# Histone H2B-TurboID proximity labelling compared with a nuclear TurboID control in Arabidopsis thaliana seedlings (1 to 188 of 376)

Transgenic Arabidopsis seedlings expressed histone H2B (H2B6, also called HTB9) fused to the biotin ligase TurboID and the fluorescent protein VENUS, driven by the ACINUS promoter. TurboID biotinylates proteins within a radius of roughly 10 to 35 nm, and the biotinylated proteins were captured on streptavidin and measured by label-free mass spectrometry. Control plants expressed TurboID-YFP carrying a nuclear localization signal. Comparing the two separates chromatin-proximal neighbours of H2B from the general nuclear background.

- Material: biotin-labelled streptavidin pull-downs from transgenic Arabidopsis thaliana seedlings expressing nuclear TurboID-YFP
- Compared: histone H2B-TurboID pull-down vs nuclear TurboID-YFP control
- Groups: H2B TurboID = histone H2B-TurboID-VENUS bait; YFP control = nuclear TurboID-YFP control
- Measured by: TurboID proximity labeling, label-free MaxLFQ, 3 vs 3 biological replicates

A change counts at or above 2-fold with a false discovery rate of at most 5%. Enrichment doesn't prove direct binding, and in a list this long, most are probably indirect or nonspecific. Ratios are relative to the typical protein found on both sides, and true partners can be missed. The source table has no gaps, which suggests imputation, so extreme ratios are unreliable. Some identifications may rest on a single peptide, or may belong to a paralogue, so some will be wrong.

Of 3967 proteins compared, 376 were enriched.

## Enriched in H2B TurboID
gene	protein_id	description	factor	replicates_agreeing	q
BPC2	Q9LDE2	Protein BASIC PENTACYSTEINE2	73-fold	3/3	5e-05
At5g59870	Q9FJE8	Probable histone H2A.7	33-fold	3/3	0.008
H2B	O23629	Histone H2B.6	30-fold	3/3	0.0001
At1g52740	Q9C944	Probable histone H2A variant 3	23-fold	3/3	0.0001
At1g12830	AT1G12830	unknown protein	23-fold	3/3	0.0004
GPL1	Q8VYD2	GLABROUS1 enhancer-binding protein-like 1	22-fold	3/3	0.002
SSP5	AT5G11860.1	SCP1-like small phosphatase 5	22-fold	3/3	0.0007
DOF1.8	Q84JQ8	Dof zinc finger protein DOF1.8	19-fold	3/3	0.0008
At1g51060	Q9C681	Probable histone H2A.1	19-fold	3/3	0.0007
NTH1	Q9SIC4	Endonuclease III homolog 1, chloroplastic	18-fold	3/3	0.005
AT5G55210.1	AT5G55210.1	unknown protein	18-fold	3/3	0.0007
At5g02560	Q9LZ46	Probable histone H2A.4	17-fold	3/3	0.003
At1g56460	AT1G56460	HIT zinc finger	16-fold	3/3	0.001
At5g28300	Q8H181	Trihelix transcription factor GTL2	16-fold	3/3	0.003
At3g20670	Q9LHQ5	Probable histone H2A.2	16-fold	3/3	0.0009
At1g08880	O04848	Probable histone H2AXa	15-fold	3/3	0.001
At5g27670	Q94F49	Probable histone H2A.5	15-fold	3/3	0.0008
At4g14385	AT4G14385	FUNCTIONS IN: molecular_function unknown	12-fold	3/3	0.01
KRP4	Q8GYJ3	Cyclin-dependent kinase inhibitor 4	12-fold	3/3	0.001
At1g62060	O04573	UPF0540 protein At1g62060	12-fold	3/3	0.005
At1g48610	Q94AD1	Putative DNA-binding protein At1g48610	11-fold	3/3	0.0006
GTE9	Q93YS6	Transcription factor GTE9	10-fold	3/3	0.0004
At4g31360	AT4G31360	selenium binding	9.7-fold	3/3	0.001
AHL20	Q8GWQ2	AT-hook motif nuclear-localized protein 20	9.4-fold	3/3	0.001
SWI3D	Q8VY05	SWI/SNF complex subunit SWI3D	9.2-fold	3/3	0.0006
MBD11	Q9LW00	Methyl-CpG-binding domain-containing protein 11	9.1-fold	3/3	0.003
HON5	AT1G48620.1	high mobility group A5	9.1-fold	3/3	0.0009
PRH	P48785	Pathogenesis-related homeodomain protein	9.1-fold	3/3	0.001
SWO1	F4JP43	Protein SWOLLEN 1	8.6-fold	3/3	0.0008
PDS5E	Q9S9P0	Sister chromatid cohesion protein PDS5 homolog E	8.4-fold	3/3	0.0006
At1g07660	P59259	Histone H4	8.1-fold	3/3	0.001
At3g08020	AT3G08020	PHD finger family protein	8.1-fold	3/3	0.007
AT3G54150.1	AT3G54150.1	S-adenosyl-L-methionine-dependent methyltransferases superfamily protein	7.9-fold	3/3	0.003
MGL	Q9SGU9	Methionine gamma-lyase	7.9-fold	3/3	0.006
At3g59430	AT3G59430	unknown protein	7.9-fold	3/3	0.002
At1g04000	AT1G04000	unknown protein	7.8-fold	3/3	0.005
DEK1	Q9SMM8	DEK domain-containing chromatin-associated protein 1	7.7-fold	3/3	0.0005
ELF6	Q6BDA0	Lysine-specific demethylase ELF6	7.6-fold	3/3	0.001
At5g14240	AT5G14240	Thioredoxin superfamily protein	7.5-fold	3/3	0.001
PDS5D	A8MRD9	Sister chromatid cohesion protein PDS5 homolog D	7.4-fold	3/3	0.001
At5g10950	AT5G10950	Tudor/PWWP/MBT superfamily protein	7.4-fold	3/3	0.0004
FBX5	O22161	Protein ARABIDILLO 1	7.3-fold	3/3	0.001
AL2	Q9SRM4	PHD finger protein ALFIN-LIKE 2	7.3-fold	3/3	0.001
HAT3.1	Q04996	Homeobox protein HAT3.1	7.3-fold	3/3	0.001
MBD10	Q9XI36	Methyl-CpG-binding domain-containing protein 10	7.3-fold	3/3	0.0006
At2g26470	AT2G26470	unknown protein	7.1-fold	3/3	0.004
PARP2	Q11207	Poly [ADP-ribose] polymerase 2	7-fold	3/3	0.003
At3g02400	AT3G02400	SMAD/FHA domain-containing protein	6.9-fold	3/3	0.02
At1g72740	F4IEY4	Telomere repeat-binding factor 5	6.9-fold	3/3	0.01
KEG	Q9FY48	E3 ubiquitin-protein ligase KEG	6.9-fold	3/3	0.001
HMGB4	Q42344	High mobility group B protein 4	6.9-fold	3/3	0.006
BHLH129	Q9ZW81	Transcription factor bHLH129	6.9-fold	3/3	0.0009
ATX2	P0CB22	Histone-lysine N-methyltransferase ATX2	6.9-fold	3/3	0.03
At5g12400	AT5G12400	DNA binding	6.7-fold	3/3	0.009
PDP3	Q9FNE4	PWWP domain-containing protein 3	6.7-fold	3/3	0.0003
At4g37440	AT4G37440	unknown protein	6.6-fold	3/3	0.001
At1g58025	AT1G58025	DNA-binding bromodomain-containing protein	6.6-fold	3/3	0.0004
At4g29780	AT4G29780	unknown protein	6.6-fold	3/3	0.001
PUB62	Q6DBN5	U-box domain-containing protein 62	6.5-fold	3/3	0.0009
MSI5	Q9SU78	WD-40 repeat-containing protein MSI5	6.5-fold	3/3	0.002
ICU11	Q3ED68	2-oxoglutarate and iron-dependent oxygenase domain-containing protein ICU11	6.4-fold	3/3	0.001
MBD8	Q9LME6	Methyl-CpG-binding domain-containing protein 8	6.4-fold	3/3	0.006
At5g49430	AT5G49430	WD40/YVTN repeat-like-containing domain	6.4-fold	3/3	0.002
LHP1	Q946J8	Chromo domain-containing protein LHP1	6.3-fold	3/3	0.003
DDR4	F4IDY7	DDT domain-containing protein DDR4	6.2-fold	3/3	0.001
CENPC	Q66LG9	Centromere protein C	6.2-fold	3/3	0.001
PARP1	Q9ZP54	Poly [ADP-ribose] polymerase 1	6.2-fold	3/3	0.005
WRKY40	Q9SAH7	Probable WRKY transcription factor 40	6.1-fold	3/3	0.001
EMF1	Q9LYD9	Protein EMBRYONIC FLOWER 1	6-fold	3/3	0.0009
HDA15	Q8GXJ1	Histone deacetylase 15	5.9-fold	3/3	0.001
BPC1	Q9SKD0	Protein BASIC PENTACYSTEINE1	5.9-fold	3/3	0.006
AT3G01890.1	AT3G01890.1	SWIB/MDM2 domain superfamily protein	5.9-fold	3/3	0.002
DRIP2	Q94AY3	E3 ubiquitin protein ligase DRIP2	5.9-fold	3/3	0.002
At3g19080	AT3G19080	SWIB complex BAF60b domain-containing protein	5.8-fold	3/3	0.003
REF6	Q9STM3	Lysine-specific demethylase REF6	5.8-fold	3/3	0.0007
PER34	Q9SMU8	Peroxidase 34	5.8-fold	3/3	0.002
HMGB3	P93047	High mobility group B protein 3	5.7-fold	3/3	0.003
DOF2.5	Q9ZPY0	Dof zinc finger protein DOF2.5	5.6-fold	3/3	0.01
UCH2	O04482	Ubiquitin carboxyl-terminal hydrolase 2	5.5-fold	3/3	0.009
At3g22520	AT3G22520	unknown protein	5.5-fold	3/3	0.001
PDS5C	Q8GUP3	Sister chromatid cohesion protein PDS5 homolog C	5.5-fold	3/3	0.0006
At4g22360	AT4G22360	SWIB complex BAF60b domain-containing protein	5.4-fold	3/3	0.0009
CYCD5-1	Q2V3B2	Cyclin-D5-1	5.4-fold	3/3	0.002
PAIPP2	F4KE59	Protein PARALOG OF AIPP2	5.4-fold	3/3	0.002
PKL	Q9S775	CHD3-type chromatin-remodeling factor PICKLE	5.4-fold	3/3	0.0009
AIPP3	Q8RXT5	ASI1-immunoprecipitated protein 3	5.2-fold	3/3	0.04
UPL3	Q6WWW4	E3 ubiquitin-protein ligase UPL3	5.2-fold	3/3	0.001
DUF7	Q8H0V4	DUF724 domain-containing protein 7	5.2-fold	3/3	0.002
FIE	Q9LT47	Polycomb group protein FERTILIZATION-INDEPENDENT ENDOSPERM	5.2-fold	3/3	0.006
At3g17160	AT3G17160	unknown protein	5.2-fold	3/3	0.003
At1g13940	AT1G13940	Plant protein of unknown function (DUF863)	5.2-fold	3/3	0.02
SUVH3	Q9C5P4	Histone-lysine N-methyltransferase, H3 lysine-9 specific SUVH3	5.1-fold	3/3	0.0009
WRKY20	Q93WV0	Probable WRKY transcription factor 20	5.1-fold	3/3	0.03
CATHB3	Q94K85	Cathepsin B-like protease 3	5.1-fold	3/3	0.001
PDP2	Q9SF36	PWWP domain-containing protein 2	5.1-fold	3/3	0.001
TAF14B	Q9FH40	Transcription initiation factor TFIID subunit 14b	5.1-fold	3/3	0.002
BSH	P93045	Chromatin structure-remodeling complex protein BSH	5.1-fold	3/3	0.03
TRB2	Q9FJW5	Telomere repeat-binding factor 2	5-fold	3/3	0.003
AL6	Q8S8M9	PHD finger protein ALFIN-LIKE 6	5-fold	3/3	0.003
KEA3	Q9M0Z3	K(+) efflux antiporter 3, chloroplastic	5-fold	3/3	0.003
AT2G01710.1	AT2G01710.1	Chaperone DnaJ-domain superfamily protein	5-fold	3/3	0.004
At3g12170	AT3G12170	Chaperone DnaJ-domain superfamily protein	5-fold	3/3	0.03
MBD4	Q9LYB9	Methyl-CpG-binding domain-containing protein 4	5-fold	3/3	0.02
ERCC1	Q9MA98	DNA excision repair protein ERCC-1	4.9-fold	3/3	0.002
BPC4	Q8S8C6	Protein BASIC PENTACYSTEINE4	4.9-fold	3/3	0.01
WRKY2	Q9FG77	Probable WRKY transcription factor 2	4.9-fold	3/3	0.03
CHR23	F4K128	Probable ATP-dependent DNA helicase CHR23	4.9-fold	3/3	0.003
ZDP	Q84JE8	Polynucleotide 3'-phosphatase ZDP	4.9-fold	3/3	0.002
SWC4	Q8VZL6	SWR1-complex protein 4	4.9-fold	3/3	0.0009
PCBER1	Q9T030	Phenylcoumaran benzylic ether reductase 1	4.8-fold	3/3	0.04
MBD1	Q5XEN5	Methyl-CpG-binding domain-containing protein 1	4.8-fold	3/3	0.002
At5g23610	AT5G23610	BEST Arabidopsis thaliana protein match is: SWITCH1 (TAIR:AT5G51330.1)	4.8-fold	3/3	0.01
EMB3006	AT4G19350	embryo defective 3006	4.8-fold	3/3	0.006
At1g77620	AT1G77620	P-loop containing nucleoside triphosphate hydrolases superfamily protein	4.8-fold	3/3	0.003
PDS5A	B6EUB3	Sister chromatid cohesion protein PDS5 homolog A	4.7-fold	3/3	0.0007
At4g13970	AT4G13970	zinc ion binding	4.7-fold	3/3	0.004
CHR5	F4IV99	Protein CHROMATIN REMODELING 5	4.7-fold	3/3	0.001
MAA3	B6SFA4	Probable helicase MAGATAMA 3	4.7-fold	3/3	0.003
At3g19895	AT3G19895	RING/U-box superfamily protein	4.6-fold	3/3	0.003
CHR12	F4J9M5	Probable ATP-dependent DNA helicase CHR12	4.6-fold	3/3	0.0007
AZI1	Q9SU35	pEARLI1-like lipid transfer protein 1	4.6-fold	3/3	0.01
REM19	Q9XIB5	B3 domain-containing protein REM19	4.6-fold	3/3	0.0006
STKL1	Q8LG05	Transcription factor STKL1	4.4-fold	3/3	0.0006
WRKY18	Q9C5T4	WRKY transcription factor 18	4.4-fold	3/3	0.0004
PIE1	Q7X9V2	Protein PHOTOPERIOD-INDEPENDENT EARLY FLOWERING 1	4.4-fold	3/3	0.001
At1g32730	AT1G32730	unknown protein	4.3-fold	3/3	0.04
At2g41020	AT2G41020	WW domain-containing protein	4.3-fold	3/3	0.006
WRKY1	Q9SI37	WRKY transcription factor 1	4.3-fold	3/3	0.001
CHR11	Q8RWY3	ISWI chromatin-remodeling complex ATPase CHR11	4.3-fold	3/3	0.001
At5g23680	AT5G23680	Sterile alpha motif (SAM) domain-containing protein	4.3-fold	3/3	0.003
At1g30730	Q9SA88	Berberine bridge enzyme-like 11	4.2-fold	3/3	0.008
TAF7	B9DG24	Transcription initiation factor TFIID subunit 7	4.2-fold	3/3	0.02
At3g21295	AT3G21295	Tudor/PWWP/MBT superfamily protein	4.2-fold	3/3	0.005
BZIP25	Q9M1G6	Basic leucine zipper 25	4.2-fold	3/3	0.007
EMF2	Q8L6Y4	Polycomb group protein EMBRYONIC FLOWER 2	4.2-fold	3/3	0.02
BZIP63	B9DGI8	Basic leucine zipper 63	4.2-fold	3/3	0.01
AHL11	Q8L7L5	AT-hook motif nuclear-localized protein 11	4.2-fold	3/3	0.002
At1g14450	Q9M9R9	NADH dehydrogenase [ubiquinone] 1 beta subcomplex subunit 3-B	4.2-fold	3/3	0.03
VIL2	Q9SUM4	VIN3-like protein 2	4.1-fold	3/3	0.006
EZA1	Q9ZSM8	Histone-lysine N-methyltransferase EZA1	4.1-fold	3/3	0.002
WRKY3	Q9ZQ70	Probable WRKY transcription factor 3	4-fold	3/3	0.01
LCD	Q9M1R1	L-cysteine desulfhydrase	4-fold	3/3	0.03
At3g60410	AT3G60410	Protein of unknown function (DUF1639)	4-fold	3/3	0.002
At2g41380	AT2G41380	S-adenosyl-L-methionine-dependent methyltransferases superfamily protein	3.9-fold	3/3	0.007
At2g05230	AT2G05230	DNAJ heat shock N-terminal domain-containing protein	3.9-fold	3/3	0.001
At1g56220	Q8LD26	Dormancy-associated protein homolog 3	3.9-fold	3/3	0.004
EAF1A	F4J7T3	Chromatin modification-related protein EAF1 A	3.9-fold	3/3	0.001
UBP26	Q9SCJ9	Ubiquitin carboxyl-terminal hydrolase 26	3.9-fold	3/3	0.001
MYB3R1	Q9S7G7	Transcription factor MYB3R-1	3.9-fold	3/3	0.005
At1g77800	AT1G77800	PHD finger family protein	3.9-fold	3/3	0.004
CHR17	F4JY24	ISWI chromatin-remodeling complex ATPase CHR17	3.8-fold	3/3	0.002
EML4	Q08A72	Protein EMSY-LIKE 4	3.8-fold	3/3	0.03
RFC1	Q9C587	Replication factor C subunit 1	3.8-fold	3/3	0.002
At2g32840	AT2G32840	proline-rich family protein	3.8-fold	3/3	0.02
MBD2	Q8LA53	Methyl-CpG-binding domain-containing protein 2	3.8-fold	3/3	0.005
GAF1	Q9SCQ6	Zinc finger protein GAI-ASSOCIATED FACTOR 1	3.8-fold	3/3	0.02
MRE11	Q9XGM2	Double-strand break repair protein MRE11	3.7-fold	3/3	0.004
At1g76380	AT1G76380	DNA-binding bromodomain-containing protein	3.7-fold	3/3	0.003
At1g51745	P59278	Uncharacterized protein At1g51745	3.7-fold	3/3	0.008
FEN1	O65251	Flap endonuclease 1	3.7-fold	3/3	0.006
MBD13	Q9LTJ8	Methyl-CpG-binding domain-containing protein 13	3.7-fold	3/3	0.005
BRM	Q6EVK6	ATP-dependent helicase BRM	3.7-fold	3/3	0.002
At1g75510	AT1G75510	Transcription initiation factor IIF, beta subunit	3.7-fold	3/3	0.003
CSU1	Q9SY88	E3 ubiquitin-protein ligase CSU1	3.7-fold	3/3	0.0008
At2g06040	AT2G06040	Uncharacterized protein At2g06040	3.7-fold	3/3	0.03
VAL1	Q8W4L5	B3 domain-containing transcription repressor VAL1	3.6-fold	3/3	0.002
CPL2	Q5YDB5	RNA polymerase II C-terminal domain phosphatase-like 2	3.6-fold	3/3	0.008
RING1A	Q9FKW0	Putative E3 ubiquitin-protein ligase RING1a	3.6-fold	3/3	0.001
HMGB9	Q9SGS2	High mobility group B protein 9	3.6-fold	3/3	0.0007
At5g12010	AT5G12010	unknown protein	3.6-fold	3/3	0.003
At2g36720	AT2G36720	Acyl-CoA N-acyltransferase with RING/FYVE/PHD-type zinc finger domain	3.6-fold	3/3	0.01
At1g20670	AT1G20670	DNA-binding bromodomain-containing protein	3.5-fold	3/3	0.002
SUVR5	O64827	Histone-lysine N-methyltransferase SUVR5	3.5-fold	3/3	0.003
At5g52890	AT5G52890	AT hook motif-containing protein	3.5-fold	3/3	0.002
BIN4	Q9FLU1	DNA-binding protein BIN4	3.5-fold	3/3	0.005
GASA14	Q9LFR3	Gibberellin-regulated protein 14	3.5-fold	3/3	0.05
ARID3	Q940Y3	AT-rich interactive domain-containing protein 3	3.5-fold	3/3	0.002
At1g19480	AT1G19480	DNA glycosylase superfamily protein	3.5-fold	3/3	0.003
RH18	Q9FLB0	DEAD-box ATP-dependent RNA helicase 18	3.5-fold	3/3	0.005
DOF3.7	Q43385	Dof zinc finger protein DOF3.7	3.4-fold	3/3	0.03
GT-2	Q39117	Trihelix transcription factor GT-2	3.4-fold	3/3	0.001
XRCC1	Q24JK4	DNA-repair protein XRCC1	3.4-fold	3/3	0.003
WRKY6	Q9C519	WRKY transcription factor 6	3.4-fold	3/3	0.01
CSU2	F4HVZ5	Protein COP1 SUPPRESSOR 2	3.4-fold	3/3	0.004
At1g21000	AT1G21000	PLATZ transcription factor family protein	3.4-fold	3/3	0.007
AT2G24100.1	AT2G24100.1	unknown protein	3.3-fold	3/3	0.008
LIG4	Q9LL84	DNA ligase 4	3.3-fold	3/3	0.001
HAM1	Q9FLF7	Histone acetyltransferase of the MYST family 1	3.3-fold	3/3	0.009

Several histone H2A variants, the expected partners of H2B in the nucleosome, are strongly enriched alongside the H2B bait itself. Many of the other enriched proteins are DNA-binding or chromatin-associated factors, including BPC2, DOF1.8, GTL2, AHL20, HON5, MBD11, and remodelling subunits such as SWI3D, SWC4 and ARP5. A few organellar proteins, for example the chloroplast ribosomal protein bL33c and mitochondrial SDH7B, also score as enriched and may reflect nonspecific capture rather than true chromatin neighbours.